poe (Protein purity of essence) in Drosophila melanogaster [Q9VLT5]

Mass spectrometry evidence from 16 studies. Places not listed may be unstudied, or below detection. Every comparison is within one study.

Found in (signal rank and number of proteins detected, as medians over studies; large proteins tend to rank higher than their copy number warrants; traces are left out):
  S2R+ cells — no. 130 of 4200 (1 study)
  testis — no. 190 of 5700 (1 study)
  preblastoderm embryo extract — no. 130 of 2500 (1 study)
  prepupa — no. 790 of 6900 (1 study)
  flight muscle — no. 590 of 2200 (1 study)
  midgut — no. 660 of 1900 (2 studies, 400 to 910)
  embryo — no. 620 of 1600 (1 study)
  head — no. 1100 of 4600 (4 studies, 450 to 2100)
  whole body — no. 1100 of 3100 (3 studies, 570 to 1900)
  larva — no. 1600 of 5100 (2 studies, 1100 to 2100)

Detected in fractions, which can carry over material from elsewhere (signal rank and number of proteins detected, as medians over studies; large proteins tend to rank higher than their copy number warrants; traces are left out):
  S2 cells, lipid droplets — no. 170 of 4100 (1 study)